Title: MYB chromatin immunoprecipitation–mass spectrometry in vehicle-treated human Jurkat cells carrying degradable MYB

In these Jurkat T-ALL cells, MYB is fused to a mutant FKBP12 (FKBP12-F36V) degron, so a dTAG small molecule can trigger its rapid degradation. Here the cells received only the DMSO vehicle, leaving MYB intact. Crosslinked chromatin was immunoprecipitated with an anti-MYB antibody and compared with a non-specific rabbit IgG pull-down from the same cells.

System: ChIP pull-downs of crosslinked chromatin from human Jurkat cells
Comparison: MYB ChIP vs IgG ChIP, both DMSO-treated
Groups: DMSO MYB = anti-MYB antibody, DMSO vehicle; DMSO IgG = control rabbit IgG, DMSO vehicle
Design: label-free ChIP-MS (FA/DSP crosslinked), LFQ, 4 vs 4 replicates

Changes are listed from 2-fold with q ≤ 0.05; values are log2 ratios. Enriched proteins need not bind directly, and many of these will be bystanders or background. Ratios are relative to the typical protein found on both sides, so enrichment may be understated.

Of 1233 proteins tested, 225 were enriched.

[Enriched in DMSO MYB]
Symbol	Name	Log2 ratio	Same direction in
TCF12	Transcription factor 12	+11.2	4/4
EP300	Histone acetyltransferase p300	+7.8	4/4
TRIM33	E3 ubiquitin-protein ligase TRIM33	+7.1	4/4
TAL1	T-cell acute lymphocytic leukemia protein 1	+6.3	4/4
ZMYM4	Zinc finger MYM-type protein 4	+5.8	4/4
NCOR1	Nuclear receptor corepressor 1	+5.4	4/4
MED12	Mediator of RNA polymerase II transcription subunit 12	+5.0	4/4
NCOR2	Nuclear receptor corepressor 2	+4.5	4/4
VPS51	Vacuolar protein sorting-associated protein 51 homolog	+4.4	4/4
RIF1	Telomere-associated protein RIF1	+4.0	4/4
RNF20	E3 ubiquitin-protein ligase BRE1A	+3.9	4/4
CHD8	Chromodomain-helicase-DNA-binding protein 8	+3.8	4/4
NCAPD3	Condensin-2 complex subunit D3	+3.7	4/4
ZNF574	Zinc finger protein 574	+3.6	4/4
HNRNPLL	Heterogeneous nuclear ribonucleoprotein L-like	+3.5	4/4
LDB1	LIM domain-binding protein 1	+3.5	4/4
ZNF638	Zinc finger protein 638	+3.5	4/4
GTF2B	Transcription initiation factor IIB	+3.3	4/4
TOP3A	DNA topoisomerase 3-alpha	+3.2	4/4
TASOR	Protein TASOR	+3.1	4/4
MED23	Mediator of RNA polymerase II transcription subunit 23	+3.1	4/4
FANCD2	Fanconi anemia group D2 protein	+3.1	4/4
KDM4B	Lysine-specific demethylase 4B	+3.0	4/4
BRAT1	Integrator complex assembly factor BRAT1	+3.0	4/4
ZMYM2	Zinc finger MYM-type protein 2	+3.0	4/4
TLE3	Transducin-like enhancer protein 3	+2.9	4/4
ZFR	Zinc finger RNA-binding protein	+2.9	4/4
SUGP2	SURP and G-patch domain-containing protein 2	+2.9	4/4
NACC1	Nucleus accumbens-associated protein 1	+2.9	4/4
AKAP8L	A-kinase anchor protein 8-like	+2.8	4/4
TRRAP	Transformation/transcription domain-associated protein	+2.8	4/4
NOP14	Nucleolar protein 14	+2.7	4/4
XPO5	Exportin-5	+2.6	4/4
RBM33	RNA-binding protein 33	+2.6	4/4
WDR76	WD repeat-containing protein 76	+2.6	4/4
HEATR3	HEAT repeat-containing protein 3	+2.6	4/4
RXRB	Retinoic acid receptor RXR-beta	+2.6	4/4
ZNF512	Zinc finger protein 512	+2.6	4/4
RAVER1	Ribonucleoprotein PTB-binding 1	+2.6	4/4
CBFB	Core-binding factor subunit beta	+2.6	4/4
FANCI	Fanconi anemia group I protein	+2.5	4/4
SMARCC1	SWI/SNF complex subunit SMARCC1	+2.5	4/4
SYMPK	Symplekin	+2.5	4/4
CMSS1	Protein CMSS1	+2.5	4/4
SCML2	Sex comb on midleg-like protein 2	+2.4	4/4
HNRNPH2	Heterogeneous nuclear ribonucleoprotein H2	+2.4	4/4
PRC1	Protein regulator of cytokinesis 1	+2.4	3/3
DUS3L	tRNA-dihydrouridine(47) synthase [NAD(P)(+)]-like	+2.4	4/4
NOL9	Polynucleotide 5'-hydroxyl-kinase NOL9	+2.4	4/4
GTF3C1	General transcription factor 3C polypeptide 1	+2.4	4/4
PML	Protein PML	+2.4	4/4
KDM2A	Lysine-specific demethylase 2A	+2.4	4/4
RBM27	RNA-binding protein 27	+2.4	4/4
PSPC1	Paraspeckle component 1	+2.3	4/4
TARDBP	TAR DNA-binding protein 43	+2.3	4/4
KNL1	Outer kinetochore KNL1 complex subunit KNL1	+2.3	4/4
CPSF7	Cleavage and polyadenylation specificity factor subunit 7	+2.3	4/4
RBM14	RNA-binding protein 14	+2.3	4/4
TRMT1	tRNA (guanine(26)-N(2))-dimethyltransferase	+2.3	4/4
LEF1	Lymphoid enhancer-binding factor 1	+2.3	4/4
GTF3C3	General transcription factor 3C polypeptide 3	+2.3	4/4
PCF11	Pre-mRNA cleavage complex 2 protein Pcf11	+2.3	4/4
GTF3C5	General transcription factor 3C polypeptide 5	+2.2	4/4
NIPBL	Nipped-B-like protein	+2.2	4/4
SKP2	S-phase kinase-associated protein 2	+2.2	4/4
ZMYM3	Zinc finger MYM-type protein 3	+2.1	4/4
ZBED4	Zinc finger BED domain-containing protein 4	+2.1	4/4
IKZF2	Zinc finger protein Helios	+2.1	4/4
POGZ	Pogo transposable element with ZNF domain	+2.1	4/4
CHAMP1	Chromosome alignment-maintaining phosphoprotein 1	+2.1	4/4
NCAPG2	Condensin-2 complex subunit G2	+2.1	4/4
RIOX1	Ribosomal oxygenase 1	+2.1	4/4
SMARCD2	SWI/SNF-related matrix-associated actin-dependent regulator of chromatin subfamily D member 2	+2.0	4/4
THUMPD1	THUMP domain-containing protein 1	+2.0	4/4
ZFX/ZFY/ZNF711	Zinc finger X-chromosomal protein	+2.0	3/3
YLPM1	YLP motif-containing protein 1	+2.0	4/4
TRIM28	Transcription intermediary factor 1-beta	+2.0	4/4
OGT	UDP-N-acetylglucosamine--peptide N-acetylglucosaminyltransferase 110 kDa subunit	+2.0	4/4
PIN1	Peptidyl-prolyl cis-trans isomerase NIMA-interacting 1	+2.0	4/4
NOC4L	Nucleolar complex protein 4 homolog	+2.0	4/4
CPSF6	Cleavage and polyadenylation specificity factor subunit 6	+2.0	4/4
PDS5A	Sister chromatid cohesion protein PDS5 homolog A	+1.9	4/4
XPOT	Exportin-T	+1.9	4/4
SATB1	DNA-binding protein SATB1	+1.9	4/4
BCL11B	B-cell lymphoma/leukemia 11B	+1.9	4/4
IKZF1	DNA-binding protein Ikaros	+1.9	4/4
SMARCD1	SWI/SNF-related matrix-associated actin-dependent regulator of chromatin subfamily D member 1	+1.9	4/4
RRP8	Ribosomal RNA-processing protein 8	+1.8	4/4
PRPF6	Pre-mRNA-processing factor 6	+1.8	4/4
ACP1	Low molecular weight phosphotyrosine protein phosphatase	+1.8	4/4
ADNP	Activity-dependent neuroprotector homeobox protein	+1.8	4/4
CCAR2	Cell cycle and apoptosis regulator protein 2	+1.8	4/4
ECT2	Protein ECT2	+1.8	4/4
GNL3	Guanine nucleotide-binding protein-like 3	+1.8	4/4
PCID2	PCI domain-containing protein 2	+1.8	4/4
DNTT	DNA nucleotidylexotransferase	+1.8	4/4
MKI67	Proliferation marker protein Ki-67	+1.8	4/4
CHTF18	Chromosome transmission fidelity protein 18 homolog	+1.8	4/4
CSE1L	Exportin-2	+1.8	4/4
RBM4	RNA-binding protein 4	+1.8	4/4
BLM	RecQ-like DNA helicase BLM	+1.7	4/4
GTF3C2	General transcription factor 3C polypeptide 2	+1.7	4/4
U2AF1	Splicing factor U2AF 35 kDa subunit	+1.7	4/4
RRP12	RRP12-like protein	+1.7	4/4
AURKB	Aurora kinase B	+1.7	4/4
RNH1	Ribonuclease inhibitor	+1.7	4/4
RNF40	E3 ubiquitin-protein ligase BRE1B	+1.7	4/4
ELF1	ETS-related transcription factor Elf-1	+1.7	4/4
CBX3	Chromobox protein homolog 3	+1.7	4/4
SUMO1	Small ubiquitin-related modifier 1	+1.7	4/4
TRIM27	Zinc finger protein RFP	+1.6	4/4
TPX2	Targeting protein for Xklp2	+1.6	4/4
TRMT1L	tRNA (guanine(27)-N(2))-dimethyltransferase	+1.6	4/4
TNPO3	Transportin-3	+1.6	4/4
ETS1	Protein C-ets-1	+1.6	4/4
KAT7	Histone acetyltransferase KAT7	+1.6	4/4
ANP32E	Acidic leucine-rich nuclear phosphoprotein 32 family member E	+1.6	4/4
NONO	Non-POU domain-containing octamer-binding protein	+1.6	4/4
IPO8	Importin-8	+1.6	4/4
INCENP	Inner centromere protein	+1.6	4/4
SUMO2/SUMO4	Small ubiquitin-related modifier 2	+1.5	4/4
HSPBP1	Hsp70-binding protein 1	+1.5	4/4
CDK1	Cyclin-dependent kinase 1	+1.5	4/4
CSTF3	Cleavage stimulation factor subunit 3	+1.5	4/4
ZC3H11A	Zinc finger CCCH domain-containing protein 11A	+1.5	4/4
NXF1	Nuclear RNA export factor 1	+1.5	4/4
ZFP91	E3 ubiquitin-protein ligase ZFP91	+1.5	4/4
GTF2I	General transcription factor II-I	+1.5	4/4
TRIM65	E3 ubiquitin-protein ligase TRIM65	+1.5	4/4
WAPL	Wings apart-like protein homolog	+1.5	4/4
HNRNPM	Heterogeneous nuclear ribonucleoprotein M	+1.5	4/4
ADAR	Double-stranded RNA-specific adenosine deaminase	+1.5	4/4
DNAJC8	DnaJ homolog subfamily C member 8	+1.5	4/4
NUMA1	Nuclear mitotic apparatus protein 1	+1.5	4/4
RUNX1	Runt-related transcription factor 1	+1.5	4/4
LAS1L	Ribosomal biogenesis protein LAS1L	+1.5	4/4
RBM10	RNA-binding protein 10	+1.5	4/4
TIMELESS	Protein timeless homolog	+1.4	4/4
HNRNPA0	Heterogeneous nuclear ribonucleoprotein A0	+1.4	4/4
HNRNPH1	Heterogeneous nuclear ribonucleoprotein H	+1.4	4/4
MATR3	Matrin-3	+1.4	4/4
FEN1	Flap endonuclease 1	+1.4	4/4
GALK1	Galactokinase	+1.4	4/4
HLTF	Helicase-like transcription factor	+1.4	4/4
DNAAF5	Dynein axonemal assembly factor 5	+1.4	4/4
ZC3H14	Zinc finger CCCH domain-containing protein 14	+1.4	4/4
BRD4	Bromodomain-containing protein 4	+1.4	4/4
CDCA2	Cell division cycle-associated protein 2	+1.4	4/4
WDHD1	WD repeat and HMG-box DNA-binding protein 1	+1.4	4/4
KDM5C	Lysine-specific demethylase 5C	+1.4	4/4
TTLL12	Tubulin--tyrosine ligase-like protein 12	+1.4	4/4
NUDT21	Cleavage and polyadenylation specificity factor subunit 5	+1.4	4/4
RBM17	Splicing factor 45	+1.4	4/4
KDM3B	Lysine-specific demethylase 3B	+1.4	4/4
YY1/YY2	Transcriptional repressor protein YY1	+1.3	4/4
SMARCA4	SWI/SNF-related matrix-associated actin-dependent regulator of chromatin subfamily A member 4	+1.3	4/4
NCOA5	Nuclear receptor coactivator 5	+1.3	4/4
CCNT1	Cyclin-T1	+1.3	4/4
U2SURP	U2 snRNP-associated SURP motif-containing protein	+1.3	4/4
RBM26	RNA-binding protein 26	+1.3	4/4
GTF3C4	General transcription factor 3C polypeptide 4	+1.3	4/4
WDR82	WD repeat-containing protein 82	+1.3	4/4
KIF20A	Kinesin-like protein KIF20A	+1.3	4/4
CPSF3	Cleavage and polyadenylation specificity factor subunit 3	+1.3	4/4
CHERP	Calcium homeostasis endoplasmic reticulum protein	+1.3	4/4
ZNF384	Zinc finger protein 384	+1.3	4/4
RBM12	RNA-binding protein 12	+1.3	4/4
RACGAP1	Rac GTPase-activating protein 1	+1.3	4/4
C9orf78	Splicing factor C9orf78	+1.3	4/4
SNW1	SNW domain-containing protein 1	+1.3	4/4
ANP32B	Acidic leucine-rich nuclear phosphoprotein 32 family member B	+1.3	4/4
THAP11	THAP domain-containing protein 11	+1.3	4/4
BRD1	Bromodomain-containing protein 1	+1.3	4/4
AIP	AH receptor-interacting protein	+1.2	4/4
POLD1	DNA polymerase delta catalytic subunit	+1.2	4/4
CENPF	Centromere protein F	+1.2	4/4
SMTN	Smoothelin	+1.2	4/4
U2AF2	Splicing factor U2AF 65 kDa subunit	+1.2	4/4
DEK	Protein DEK	+1.2	4/4
CTCF	Transcriptional repressor CTCF	+1.2	4/4
SART3	Spliceosome associated factor 3, U4/U6 recycling protein	+1.2	4/4
TCEA1	Transcription elongation factor A protein 1	+1.2	4/4
ELAC2	Zinc phosphodiesterase ELAC protein 2	+1.2	4/4
KIF22	Kinesin-like protein KIF22	+1.2	4/4
TNPO1	Transportin-1	+1.2	4/4
CPSF2	Cleavage and polyadenylation specificity factor subunit 2	+1.2	4/4
PLAA	Phospholipase A-2-activating protein	+1.2	4/4
RAD18	E3 ubiquitin-protein ligase RAD18	+1.1	3/3
PRPF31	U4/U6 small nuclear ribonucleoprotein Prp31	+1.1	4/4
GMFG	Glia maturation factor gamma	+1.1	4/4
RPL26L1	Ribosomal protein uL24-like	+1.1	4/4
MED1	Mediator of RNA polymerase II transcription subunit 1	+1.1	4/4
DNAJC7	DnaJ homolog subfamily C member 7	+1.1	4/4
PPP1CA	Serine/threonine-protein phosphatase PP1-alpha catalytic subunit	+1.1	4/4
NUSAP1	Nucleolar and spindle-associated protein 1	+1.1	4/4
DDX5	Probable ATP-dependent RNA helicase DDX5	+1.1	4/4
MMS19	MMS19 nucleotide excision repair protein homolog	+1.1	4/4
GTSF1	Gametocyte-specific factor 1	+1.1	4/4
EIF4H	Eukaryotic translation initiation factor 4H	+1.1	4/4
RBM22	Pre-mRNA-splicing factor RBM22	+1.1	4/4
FUBP3	Far upstream element-binding protein 3	+1.1	4/4
SPTY2D1	Protein SPT2 homolog	+1.0	4/4
SMAD2	Mothers against decapentaplegic homolog 2	+1.0	3/3
CXXC1	CXXC-type zinc finger protein 1	+1.0	4/4
MCMBP	Mini-chromosome maintenance complex-binding protein	+1.0	4/4
SART1	U4/U6.U5 tri-snRNP-associated protein 1	+1.0	4/4
RFC2	Replication factor C subunit 2	+1.0	4/4
PPIL4	Peptidyl-prolyl cis-trans isomerase-like 4	+1.0	4/4
BPTF	Nucleosome-remodeling factor subunit BPTF	+1.0	4/4
POLE	DNA polymerase epsilon catalytic subunit A	+1.0	4/4
UBE2M	NEDD8-conjugating enzyme Ubc12	+1.0	4/4
IFI16	Gamma-interferon-inducible protein 16	+1.0	4/4
ELAVL1	ELAV-like protein 1	+1.0	4/4
MYEF2	Myelin expression factor 2	+1.0	4/4

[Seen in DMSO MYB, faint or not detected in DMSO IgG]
Gene name	Protein name	Replicates detected
MYB	Transcriptional activator Myb	4/4
NOSIP	Nitric oxide synthase-interacting protein	4/4
TOX	Thymocyte selection-associated high mobility group box protein TOX	4/4
CTNNBL1	Beta-catenin-like protein 1	4/4
SENP3	Sentrin-specific protease 3	4/4
RBM5	RNA-binding protein 5	4/4
TCF7	Transcription factor 7	4/4
ORC6	Origin recognition complex subunit 6	4/4
RNF114	E3 ubiquitin-protein ligase RNF114	4/4
SAAL1	Protein SAAL1	4/4
NASP	Nuclear autoantigenic sperm protein	4/4

MYB itself was detected only in its own pull-down. It was joined by TAL1, its E-protein partner TCF12, and LDB1, members of the TAL1 complex that drives T-ALL enhancers, and by the coactivator EP300 and Mediator subunits. T-cell factors TCF7 and TOX were also found only in the MYB pull-down.